**Homo sapiens DUSP16 (Dual specificity protein phosphatase 16)**

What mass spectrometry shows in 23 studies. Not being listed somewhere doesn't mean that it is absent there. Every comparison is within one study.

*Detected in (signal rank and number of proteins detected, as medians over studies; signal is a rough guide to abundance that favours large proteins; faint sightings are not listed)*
LS1034 cells | #2600 of 7900 (1 study)
iPSC-derived endothelial cells | #3400 of 6700 (1 study)
induced pluripotent stem cells | #4500 of 7700 (2 studies)
lymphoma cell lines | #6000 of 9100 (1 study)

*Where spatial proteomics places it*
cytosol | NCI-H2009 cells

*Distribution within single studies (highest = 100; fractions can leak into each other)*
HCC1187 cells 100, HCC1937 cells 62, LCC2 cells 55, SK-BR-3 cells 49, down to HCC1954 cells 38
BT-20 cells 100, HCC1419 cells 91, SUM149PT cells 88, HCC1143 cells 58, down to CAL-51 cells 44
COG-LL-356h cells 100, CCRF-SB cells 90, LC4-1 cells 82, RPMI-8402 cells 63, down to COG-LL-394h cells 9

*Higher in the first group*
gefitinib (48 h) vs untreated, both with control siRNA — human A431 epidermoid carcinoma cells — 1.3-fold (n=3)
gefitinib (48 h) vs untreated, both with BCL6 siRNA — human A431 epidermoid carcinoma cells — 1.4-fold (n=3)
Torin vs DMSO — cultured human cells (FamC set) — 1.4-fold (n=4)
BCL2 inhibitor (72 h) vs DMSO — human high-grade serous ovarian cancer cells — 2.8-fold (n=3)
MEK inhibitor (72 h) vs DMSO — human high-grade serous ovarian cancer cells — 1.8-fold (n=3)
differentiation for 10 days vs undifferentiated, wild type — human SH-SY5Y neuroblastoma cells — 2.4-fold (n=3)

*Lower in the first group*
embryoid body differentiation vs undifferentiated stem cells — embryoid bodies differentiated from human H9 embryonic stem cells vs human H9 embryonic stem cells — 1.3-fold (n=3)
embryoid body differentiation vs undifferentiated stem cells — embryoid bodies differentiated from human HS980 embryonic stem cells vs human HS980 embryonic stem cells — 1.8-fold (n=3)
PRMT6 knockout vs none, both in JMJD5 knockout cells — human HepG2 cells — 1.5-fold (n=3)
day 1 vs day 0 of neuronal differentiation — H9 human embryonic stem cells differentiating into induced neurons by NGN2 induction — 2.4-fold (n=2)
day 2 vs day 0 of neuronal differentiation — H9 human embryonic stem cells differentiating into induced neurons by NGN2 induction — 3.3-fold (n=2)
day 4 vs day 0 of neuronal differentiation — H9 human embryonic stem cells differentiating into induced neurons by NGN2 induction — 2.7-fold (n=2)
day 6 vs day 0 of neuronal differentiation — H9 human embryonic stem cells differentiating into induced neurons by NGN2 induction — 2.6-fold (n=2); this study has 3 more such comparisons
day 3 of neuronal differentiation vs undifferentiated iPSCs — human KOLF2.1J iPSCs differentiated into neurons in culture — 6.2-fold (n=5)
day 7 of neuronal differentiation vs undifferentiated iPSCs — human KOLF2.1J iPSCs differentiated into neurons in culture — 8.4-fold (n=5)
day 10 of neuronal differentiation vs undifferentiated iPSCs — human KOLF2.1J iPSCs differentiated into neurons in culture — quantified only in day 0 (n=5)
day 14 of neuronal differentiation vs undifferentiated iPSCs — human KOLF2.1J iPSCs differentiated into neurons in culture — quantified only in day 0 (n=5); this study has 2 more such comparisons
day 7 of differentiation vs day 0 iPSCs — human Ff-I01 iPSCs differentiated into hepatocyte-like cells in 2D culture — 5.2-fold (n=3)
day 9 of differentiation vs day 0 iPSCs — human Ff-I01 iPSCs differentiated into hepatocyte-like cells in 2D culture — 4.7-fold (n=3)
day 11 of differentiation vs day 0 iPSCs — human Ff-I01 iPSCs differentiated into hepatocyte-like cells in 2D culture — 5.1-fold (n=3)
day 13 of differentiation vs day 0 iPSCs — human Ff-I01 iPSCs differentiated into hepatocyte-like cells in 2D culture — 5.4-fold (n=3)
day 21 of differentiation vs day 0 iPSCs — human Ff-I01 iPSCs differentiated into hepatocyte-like cells in 2D culture — 4.1-fold (n=3)
IFN-γ (24 h) vs no IFN-γ, both with negative control siRNA — human NCI-H1944 lung adenocarcinoma cells — 1.4-fold (n=3)
IFN-γ (48 h) vs no IFN-γ, both with negative control siRNA — human NCI-H1944 lung adenocarcinoma cells — 2-fold (n=3)
day 3 vs day 0 of neuronal induction, 2D culture — human ReNcell neural stem cells differentiated into neurons — 1.6-fold (n=2)
day 8 vs day 0 of neuronal induction, 2D culture — human ReNcell neural stem cells differentiated into neurons — 1.7-fold (n=2)
day 18 vs day 0 of neuronal induction, 2D culture — human ReNcell neural stem cells differentiated into neurons — 1.5-fold (n=2)
8 days vs 0 min of differentiation — human pluripotent stem cells differentiating into cerebral organoids — 1.4-fold (n=4)
2% DMSO vs N2B27 medium without DMSO — human naive pluripotent stem cells differentiated in 2D culture toward trophectoderm — 1.9-fold

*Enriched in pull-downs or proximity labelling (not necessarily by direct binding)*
PLK1-3HA pull-down vs control pull-down — anti-HA pull-downs from human cultured cells arrested in mitosis with nocodazole and treated with BI-2536 — quantified only in PLK1-3HA (n=6)

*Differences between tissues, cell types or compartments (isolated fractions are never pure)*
HUVECs vs iPSCs — Homo sapiens — 3.4-fold higher (n=3)

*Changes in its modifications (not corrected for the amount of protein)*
S401 phosphorylation (Q9BY84): Salmonella infection (30 min) vs uninfected — human HCT116 cells — 3.9-fold higher (n=3)
S401 phosphorylation (Q9BY84): Salmonella infection (2 h) vs uninfected — human HCT116 cells — 4.4-fold higher (n=3)
S446 phosphorylation (Q9BY84): 10% serum (10 min) vs untreated — human BT-474 cells — 2.1-fold higher (n=4)
S446 phosphorylation (Q9BY84): 10% serum (10 min) vs untreated — human DLD-1 cells — 12-fold higher (n=4)
S446 phosphorylation (Q9BY84): 10% serum (10 min) vs untreated — human ML-1 cells — 4.1-fold higher (n=4)
S501 phosphorylation (Q9BY84): 10% serum (10 min) vs untreated — human BT-474 cells — 2.1-fold higher (n=4)
S501 phosphorylation (Q9BY84): 10% serum (10 min) vs untreated — human DLD-1 cells — 2.5-fold higher (n=4)
S501 phosphorylation (Q9BY84): MRTX1257 (24 h) vs DMSO — human NCI-H358 lung cancer cells — 2.1-fold lower (n=4)
S501 phosphorylation (Q9BY84): 10% serum (10 min) vs untreated — human HaCaT cells — 11-fold higher (n=4)
S501 phosphorylation (Q9BY84): 10% serum (10 min) vs untreated — human HepG2 cells — 3-fold higher (n=4)
S501 phosphorylation (Q9BY84): 10% serum (10 min) vs untreated — human ML-1 cells — 2-fold higher (n=4)
S501 phosphorylation (Q9BY84): DYRK1A(WT)-SFB overexpression vs parental — human RPE-1 retinal pigment epithelial cells — 1.4-fold lower (n=4)
S501 phosphorylation (Q9BY84): kinase-dead DYRK1A(K188R)-SFB vs wild-type DYRK1A-SFB overexpression — human RPE-1 retinal pigment epithelial cells — 1.6-fold higher (n=4)
S501 phosphorylation (Q9BY84): 8 days vs 0 min of differentiation — human pluripotent stem cells differentiating into cerebral organoids — 2-fold higher (n=4)
S501 phosphorylation (Q9BY84): MRTX1257 (24 h) vs DMSO — human SW837 colorectal cancer cells — 1.5-fold lower (n=4)
S508 phosphorylation (Q9BY84): 10% serum (10 min) vs untreated — human ML-1 cells — 9.2-fold lower (n=4)
S612 phosphorylation (Q9BY84): 4 days vs 0 min of differentiation — human pluripotent stem cells differentiating into cerebral organoids — 1.6-fold higher (n=4)
S612 phosphorylation (Q9BY84): 8 days vs 0 min of differentiation — human pluripotent stem cells differentiating into cerebral organoids — 1.7-fold higher (n=4)
S642 phosphorylation (Q9BY84): 10% serum (10 min) vs untreated — human DLD-1 cells — 7.2-fold lower (n=4)